## Chaetomium thermophilum CTHT_0011710 Importin N-terminal domain-containing protein

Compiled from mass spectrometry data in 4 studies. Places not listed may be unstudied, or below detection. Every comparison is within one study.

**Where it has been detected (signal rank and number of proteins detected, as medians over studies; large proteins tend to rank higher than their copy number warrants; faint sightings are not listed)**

- cultured cells	no. 660 of 5000 (1 study)
- mycelium	no. 820 of 3700 (1 study)

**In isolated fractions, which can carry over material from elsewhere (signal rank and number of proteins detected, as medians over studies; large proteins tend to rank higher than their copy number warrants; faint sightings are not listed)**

- cultured cells, high-molecular-weight SEC fractions	no. 360 of 3000 (1 study)

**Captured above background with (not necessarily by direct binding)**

- anti-FLAG pull-downs from Chaetomium thermophilum membranes | SND3-TwinStrep/CCDC47-FLAG pull-down vs wild-type control pull-down | 2.8× (n=4)